**ALPHA-ADR (AP-2 complex subunit alpha-1), Arabidopsis thaliana**

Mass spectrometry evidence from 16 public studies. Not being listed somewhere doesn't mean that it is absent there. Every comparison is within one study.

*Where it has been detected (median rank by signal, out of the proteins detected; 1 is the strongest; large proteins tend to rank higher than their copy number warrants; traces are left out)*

root | rank 1400 of 6600 (5 studies, 610 to 2100)
shoot | rank 1600 of 6000 (3 studies, 880 to 2500)
seedling | rank 2100 of 5600 (8 studies, middle half 1800 to 3000)
seed | rank 4700 of 7800 (1 study)

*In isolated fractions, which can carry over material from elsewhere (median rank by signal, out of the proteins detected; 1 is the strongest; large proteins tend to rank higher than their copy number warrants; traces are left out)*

cultured cells, clathrin-coated vesicles | rank 25 of 3400 (1 study)
root, plasma membrane | rank 1100 of 4800 (1 study)

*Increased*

leaves of 28-day-old Arabidopsis thaliana plants; pNHP1 line vs wild type: 1.5-fold (n=3)
leaves of 28-day-old Arabidopsis thaliana plants; pNHP2 line vs wild type: 1.6-fold (n=3)
whole seedlings of Arabidopsis thaliana Col-0 grown 3 days in the dark; 72 h white light vs 0 h (etiolated): 1.9-fold (n=3)
whole seedlings of Arabidopsis thaliana Col-0 grown 3 days in the dark; 96 h white light vs 0 h (etiolated): 2.2-fold (n=3)
seedlings of Arabidopsis thaliana Col-0; 150 mM NaCl for 2 days vs untreated, in Col-0: 2-fold (n=3)